## Caenorhabditis elegans ntfc-1 (Cytosolic purine 5'-nucleotidase)

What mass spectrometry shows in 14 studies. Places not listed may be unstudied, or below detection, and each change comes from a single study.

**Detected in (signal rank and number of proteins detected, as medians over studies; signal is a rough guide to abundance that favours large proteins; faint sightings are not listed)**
• whole animal; #710 of 4700 (2 studies, 480 to 940)
• embryo; #460 of 1900 (1 study)
• whole organism; #910 of 5100 (3 studies, 760 to 1600)
• young adult; #520 of 1100 (1 study)
• whole body; #580 of 1200 (4 studies, 430 to 670)
• L4 larva; #950 of 1700 (1 study)
• whole worm; #990 of 1400 (1 study)

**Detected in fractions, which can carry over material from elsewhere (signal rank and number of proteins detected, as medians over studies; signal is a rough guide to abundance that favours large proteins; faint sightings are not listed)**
• whole animal, insoluble fraction; #500 of 3900 (1 study)